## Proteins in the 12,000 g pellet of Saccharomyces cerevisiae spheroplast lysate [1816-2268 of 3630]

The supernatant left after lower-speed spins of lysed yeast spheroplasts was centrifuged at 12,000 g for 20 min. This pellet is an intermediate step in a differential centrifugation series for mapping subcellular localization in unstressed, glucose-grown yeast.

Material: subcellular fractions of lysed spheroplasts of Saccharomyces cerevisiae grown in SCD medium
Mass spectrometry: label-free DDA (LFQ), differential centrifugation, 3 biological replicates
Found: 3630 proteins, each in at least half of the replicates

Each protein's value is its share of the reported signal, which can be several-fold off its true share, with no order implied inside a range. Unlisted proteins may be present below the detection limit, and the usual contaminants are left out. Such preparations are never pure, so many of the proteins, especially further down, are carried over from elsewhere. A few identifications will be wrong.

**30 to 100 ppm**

| symbol | known location |
| --- | --- |
| ABP140 | cytoplasm and cytoskeleton |
| ACE2 | nucleus |
| ACK1 |  |
| ACL4 | cytoplasm and nucleus |
| ADA2 | nucleus |
| ADD37 | cytoplasm |
| ADE1 |  |
| ADE2 |  |
| AFG2 | cytoplasm |
| AIP1 | cytoplasm and cytoskeleton |
| AKR2 | membrane |
| ALB1 | cytoplasm and nucleus |
| ALG8 | endoplasmic reticulum |
| ALK1 |  |
| ALO1 | mitochondrion |
| ALY2 | cytoplasm |
| ANY1 | Golgi and late endosome membrane |
| APE1 | vacuole |
| APE4 | cytoplasm and vacuole |
| APL1 | cell membrane and membrane |
| APL2 | cell membrane and membrane |
| APL4 | cytoplasm and Golgi |
| APN1 | nucleus |
| APS1 | cytoplasm and nucleus |
| APT2 | cytoplasm |
| ARE1 | endoplasmic reticulum |
| ARF2 | Golgi |
| ARP5 | nucleus |
| ASI3 | nucleus |
| ATG20 | endosome membrane and preautophagosomal structure membrane |
| ATG26 | cytoplasm and membrane |
| AVT4 | vacuole |
| BAR1 | secreted |
| BCH1 | Golgi |
| BCP1 | cytoplasm and nucleus |
| BDH1 | cytoplasm |
| BEM1 | cytoplasm and cytoskeleton |
| BEM3 | cytoplasm |
| BNI4 |  |
| BNI5 | cytoplasm and bud neck |
| BOI2 | bud and bud neck |
| BOL2 | cytoplasm and nucleus |
| BRE1 | nucleus |
| BST1 | endoplasmic reticulum |
| BUD23 | cytoplasm and nucleus |
| BUD6 |  |
| BUG1 | cytoplasm and Golgi |
| BUL1 | cytoplasm |
| BUR2 | nucleus |
| CAC2 | nucleus |
| CAF40 | cytoplasm and nucleus |
| CAR1 |  |
| CBC2 | nucleus and cytoplasm |
| CBF2 | nucleus and chromosome |
| CCA1 | mitochondrion and cytoplasm |
| CCS1 | cytoplasm and mitochondrion |
| CDC21 | nucleus |
| CDC25 | membrane |
| CDC27 | cytoplasm and nucleus |
| CDC31 | nucleus and cytoplasm |
| CIK1 | nucleus and cytoplasm |
| CKS1 |  |
| CLP1 | nucleus |
| CNM67 | cytoplasm and cytoskeleton |
| CNS1 | cytoplasm |
| COG7 | Golgi |
| COG8 | Golgi |
| COS1/COS3/COS2 | membrane |
| CRM1 | nucleus and cytoplasm |
| CSL4 | cytoplasm and nucleus |
| CSM1 | nucleus and nucleolus |
| CTR1 | cell membrane |
| CTR86 | cytoplasm |
| CUB1 | cytoplasm and nucleus |
| CUE3 | cytoplasm |
| CUZ1 | cytoplasm and nucleus |
| CYC8 | nucleus |
| CYK3 | cytoplasm and bud neck |
| CYR1 |  |
| DAP1 |  |
| DBF2 | cytoplasm and cytoskeleton |
| DBF20 |  |
| DBF4 |  |
| DCD1 |  |
| DCK1 | cytoplasm and mitochondrion |
| DCP2 | cytoplasm and p-body |
| DDP1 | cytoplasm and nucleus |
| DEP1 | cytoplasm and nucleus |
| DET1 | cytoplasm and nucleus |
| DHR2 | nucleus and nucleolus |
| DID4 | cytoplasm and endosome membrane |
| DIE2 | endoplasmic reticulum |
| DIG1 | nucleus |
| DMA2 | cytoplasm |
| DOM34 | cytoplasm |
| DOT5 | nucleus and chromosome |
| DOT6 | nucleus |
| DPB3 | nucleus |
| DPH1 | cytoplasm |
| DPH2 | cytoplasm |
| DSC3 | endoplasmic reticulum |
| DSF2 |  |
| DSL1 | endoplasmic reticulum |
| DYN1 | cytoplasm and cytoskeleton |
| EAF3 | nucleus |
| EBS1 | nucleus and chromosome |
| ECM1 | nucleus and nucleolus |
| ECM30 | cytoplasm |
| EFM1 | cytoplasm |
| ELP2 | cytoplasm and nucleus |
| ELP4 | cytoplasm and nucleus |
| ELP6 | cytoplasm and nucleus |
| ENT1 | cytoplasm and membrane |
| ENT5 | cytoplasm and endosome membrane |
| ERG12 | cytoplasm and cytosol |
| ERP6 | endoplasmic reticulum |
| FAP1 | cytoplasm and nucleus |
| FDC1 | cytoplasm |
| FES1 | cytoplasm |
| FKH2 | nucleus and cytoplasm |
| FRD1 | cytoplasm |
| FRE6 | vacuole |
| FUM1 | mitochondrion and cytoplasm |
| FUN30 | nucleus and chromosome |
| GCD6 | cytoplasm and cytosol |
| GCN2 | cytoplasm |
| GCN3 | cytoplasm and cytosol |
| GFD2 |  |
| GIM3 |  |
| GLC8 |  |
| GLE1 | nucleus and nuclear pore complex |
| GLK1 |  |
| GMH1 | Golgi and endoplasmic reticulum |
| GPA2 | cell membrane |
| GPB1 | cytoplasm |
| GPB2 | cytoplasm and mitochondrion |
| GPI10 | endoplasmic reticulum |
| GPI12 | endoplasmic reticulum |
| GPP2 | cytoplasm and nucleus |
| GRX4 |  |
| GYP5 | cytoplasm and bud |
| HAM1 | cytoplasm and nucleus |
| HEL2 | cytoplasm |
| HFI1 | nucleus |
| HIR1 | nucleus and chromosome |
| HIR2 | nucleus and chromosome |
| HIS5 |  |
| HPA3 | cytoplasm and nucleus |
| HRB1 | cytoplasm and nucleus |
| HRD1 | endoplasmic reticulum |
| HRD3 | endoplasmic reticulum |
| HSL1 | bud neck |
| HST2 | cytoplasm and nucleus |
| HUL5 | cytoplasm and cytosol |
| HXK1 |  |
| IKI1 | cytoplasm and nucleus |
| INP52 | cytoplasm and cytoskeleton |
| IPI1 | nucleus |
| IRC24 |  |
| ISW2 | nucleus |
| IZH1 | endoplasmic reticulum |
| JIP5 | nucleus and nucleolus |
| KAP104 | cytoplasm and nucleus |
| KAP120 | cytoplasm and nucleus |
| KEL1 |  |
| KEL3 |  |
| KIN4 |  |
| KTR5 | membrane |
| LAA2 | cytoplasmic vesicle and clathrin-coated vesicle |
| LAP3 | cytoplasm and mitochondrion |
| LAS21 | endoplasmic reticulum |
| LCL2 |  |
| LDH1 | lipid droplet |
| LPP1 | Golgi |
| LRP1 | nucleus |
| LST4 |  |
| LTV1 | nucleus and cytoplasm |
| MCM1 | nucleus |
| MCM4 | nucleus |
| MCM6 | nucleus |
| MCP2 | mitochondrion |
| MCR1 | mitochondrion |
| MDS3 | cytoplasm |
| MED1 | nucleus |
| MED4 | nucleus |
| MET13 |  |
| MET18 | nucleus |
| MET22 | cytoplasm and nucleus |
| MEU1 | cytoplasm and nucleus |
| MGL2 |  |
| MLP2 | nucleus and cytoplasm |
| MMP1 | membrane and endoplasmic reticulum |
| MMS2 |  |
| MMS21 | nucleus and cytoplasm |
| MNT2 | Golgi |
| MOB2 | nucleus and cytoplasm |
| MOT3 | nucleus |
| MRL1 | Golgi and endosome membrane |
| MRPL22 | mitochondrion |
| MSB1 |  |
| MSO1 |  |
| MSS4 | cell membrane |
| MTC5 | vacuole |
| MUD2 |  |
| MUK1 | cytoplasm |
| NAB6 | cytoplasm |
| NAT5 | cytoplasm |
| NGG1 | nucleus |
| NHP10 | nucleus |
| NHX1 | endosome membrane and prevacuolar compartment membrane |
| NIT3 |  |
| NPA3 | cytoplasm |
| NSE1 | nucleus |
| NSE3 | nucleus and cytoplasm |
| NSE4 | nucleus |
| NSE5 | nucleus and chromosome |
| NTH1 | cytoplasm |
| NUD1 | cytoplasm and cytoskeleton |
| NUP2 | nucleus and nuclear pore complex |
| NUP60 | nucleus and nuclear pore complex |
| NUT1 | nucleus |
| NUT2 | nucleus |
| OPY2 | cell membrane and vacuole |
| ORC3 | nucleus |
| ORC5 | nucleus |
| OSW7 |  |
| PAC10 |  |
| PAF1 | nucleus and nucleoplasm |
| PAN3 | cytoplasm |
| PBY1 | cytoplasm and p-body |
| PDC5 | cytoplasm and nucleus |
| PDR1 | nucleus |
| PDS5 | nucleus |
| PDX1 | mitochondrion |
| PEA2 |  |
| PEP12 | membrane |
| PEX13 | peroxisome |
| PEX15 | peroxisome and endoplasmic reticulum |
| PEX3 | peroxisome |
| PEX30 | peroxisome |
| PHO13 |  |
| PHO2 | nucleus |
| PHO23 | nucleus |
| PHO3 |  |
| PHO85 | cytoplasm and nucleus |
| PKH2 | nucleus and cytoplasm |
| PMT3 | endoplasmic reticulum |
| PMT7 | endoplasmic reticulum |
| POL31 | nucleus |
| POR2 | mitochondrion |
| PPH22 |  |
| PRD1 | cytoplasm |
| PRE2 | cytoplasm and nucleus |
| PRM8/PRM9 | membrane and endoplasmic reticulum |
| PRO1 | cytoplasm |
| PRP22 | nucleus |
| PRS2 | cytoplasm |
| PSP1 | cytoplasm and mitochondrion |
| PTA1 | nucleus |
| PTC2 | nucleus and cytoplasm |
| PTH2 | cytoplasm |
| PTK2 | nucleus and cytoplasm |
| PUS1 | nucleus |
| PUS7 | nucleus and cytoplasm |
| PXP2 | peroxisome and cytoplasm |
| QNS1 |  |
| RAD27 | nucleus and nucleolus |
| RAD3 | nucleus |
| RAD50 | nucleus and chromosome |
| RAD51 | nucleus and chromosome |
| RAX1 | cell membrane and bud neck |
| RAX2 | cell membrane and bud neck |
| RCK2 | cytoplasm |
| RCO1 | nucleus |
| RDH54 | nucleus |
| REH1 | cytoplasm |
| REI1 | cytoplasm |
| RER2 | endoplasmic reticulum |
| RFS1 | cytoplasm and membrane raft |
| RGA1 |  |
| RGR1 | nucleus |
| RHO4 | cell membrane |
| RIO2 | cytoplasm and nucleus |
| RKR1 | nucleus and cytoplasm |
| RMD1 | cytoplasm |
| RMT2 | cytoplasm and nucleus |
| RNH70 | nucleus |
| RPB3 | nucleus |
| RPB7 | nucleus and cytoplasm |
| RPC25 | nucleus |
| RPL15B | cytoplasm |
| RPN13 | cytoplasm and nucleus |
| RPN2 |  |
| RPN5 |  |
| RQC2 | cytoplasm |
| RRP17 | nucleus and nucleolus |
| RRP4 | cytoplasm and nucleus |
| RRP42 | cytoplasm and nucleus |
| RRP43 | cytoplasm and nucleus |
| RRP45 | cytoplasm and nucleus |
| RRT14 | nucleus and nucleolus |
| RSC1 | nucleus |
| RTF1 | nucleus and nucleoplasm |
| RTG2 |  |
| RTT106 | nucleus and chromosome |
| RUB1 |  |
| SAC7 | cytoplasm and cytoskeleton |
| SAY1 | endoplasmic reticulum |
| SCC2 | nucleus and chromosome |
| SDS23 | cytoplasm and nucleus |
| SEA4 | cytoplasm and vacuole |
| SEC15 | cytoplasm and cell membrane |
| SEC20 | endoplasmic reticulum |
| SEC3 |  |
| SEC39 | endoplasmic reticulum |
| SEC5 |  |
| SEC6 | cytoplasm |
| SEC65 | cytoplasm |
| SEC9 |  |
| SEM1 |  |
| SET3 |  |
| SHP1 | nucleus and cytoplasm |
| SIN4 | nucleus |
| SIR2 | nucleus and nucleolus |
| SIT4 | cytoplasm |
| SKG1 | cell membrane and bud membrane |
| SKG3 | cytoplasm and bud neck |
| SKO1 | nucleus |
| SLI1 | endoplasmic reticulum |
| SLM2 | cell membrane |
| SLT2 |  |
| SMC2 | nucleus and cytoplasm |
| SMC6 | nucleus and chromosome |
| SMD1 | nucleus and cytoplasm |
| SMD2 | nucleus and cytoplasm |
| SMD3 | cytoplasm and cytosol |
| SMY1 | cytoplasm and cytoskeleton |
| SNF12 | nucleus |
| SNF6 | nucleus |
| SNU114 | nucleus |
| SNX4 | cytoplasm and cytosol |
| SPA2 | cell tip |
| SPC29 | nucleus and cytoplasm |
| SPC42 | nucleus and cytoplasm |
| SPE2 |  |
| SPN1 | nucleus |
| SPT6 | nucleus and chromosome |
| SRB2 | nucleus |
| SRB7 | nucleus |
| SRO77 |  |
| SRP68 | cytoplasm and nucleus |
| SSF2 | nucleus and nucleolus |
| SSL1 | nucleus |
| STE11 |  |
| STE14 | endoplasmic reticulum |
| STE20 | cytoplasm and nucleus |
| STO1 | nucleus and cytoplasm |
| STR3 | cytoplasm and nucleus |
| STU2 | cytoplasm and cytoskeleton |
| SUA7 | nucleus |
| SUB1 | nucleus |
| SXM1 | cytoplasm and nucleus |
| SYN8 | endosome membrane |
| SYO1 | cytoplasm and nucleus |
| TAF11 | nucleus |
| TAF3 | nucleus |
| TBF1 | nucleus and chromosome |
| TFA1 | nucleus |
| TFB5 | nucleus |
| TGL1 | lipid droplet and membrane |
| THO1 |  |
| THO2 | nucleus |
| TIM10 | mitochondrion |
| TIP20 | endoplasmic reticulum |
| TMA16 | nucleus |
| TOD6 | cytoplasm and nucleus |
| TOM22 | mitochondrion |
| TOR2 | cell membrane and vacuole |
| TPK2 |  |
| TPK3 |  |
| TPO4 | cell membrane |
| TPS3 | cytoplasm |
| TRE2 | membrane |
| TRL1 |  |
| TRM7 | cytoplasm |
| TRP4 |  |
| TRS23 | Golgi and endoplasmic reticulum |
| TUP1 | nucleus |
| TVP38 | Golgi |
| TY1B-DR3 | cytoplasm and nucleus |
| UBC1 |  |
| UBC9 | nucleus |
| UBP10 | nucleus and chromosome |
| UBP2 |  |
| UBP6 |  |
| UBX3 | cytoplasm |
| UBX4 | nucleus and cytoplasm |
| UFD1 |  |
| URE2 | cytoplasm |
| USA1 | endoplasmic reticulum |
| USO1 | cytoplasm and cytoskeleton |
| VAC14 | vacuole |
| VBA1 | vacuole |
| VMA16 | vacuole |
| VPS15 | Golgi and endosome membrane |
| VPS27 | endosome membrane |
| VPS4 | endosome membrane |
| VPS60 | endosome membrane and vacuole |
| VTS1 | cytoplasm and cytosol |
| WHI3 |  |
| YAP1 | nucleus and cytoplasm |
| YAP1801 | bud and bud neck |
| YAP1802 | bud and bud neck |
| YBR056W | mitochondrion |
| YBR085C-A | cytoplasm and nucleus |
| YCR051W |  |
| YCS4 | nucleus and chromosome |
| YDL086W |  |
| YDL180W | vacuole |
| YDR239C | cytoplasm |
| YDR415C |  |
| YDR514C | nucleus and mitochondrion |
| YEL1 | cytoplasm and cell membrane |
| YFR018C |  |
| YGL114W | membrane |
| YHI9 |  |
| YHR078W | membrane |
| YHR097C | cytoplasm and nucleus |
| YHR127W |  |
| YIL002W-A |  |
| YIL067C | vacuole |
| YIL161W |  |
| YJL055W |  |
| YKR018C | cytoplasm and nucleus |
| YLR363W-A | nucleus |
| YML018C | vacuole |
| YML108W |  |
| YMR027W |  |
| YMR074C |  |
| YMR102C |  |
| YMR253C | membrane |
| YNL058C | vacuole |
| YOL098C |  |
| YOR1 | cell membrane |
| YOS9 | endoplasmic reticulum |
| YPD1 | cytoplasm and nucleus |
| YPL162C | vacuole |
| YPQ2 | vacuole |
| YPS7 | cytoplasm and endoplasmic reticulum |
| YRA2 | nucleus |
| YSA1 |  |
| YSH1 | nucleus |
| YVH1 |  |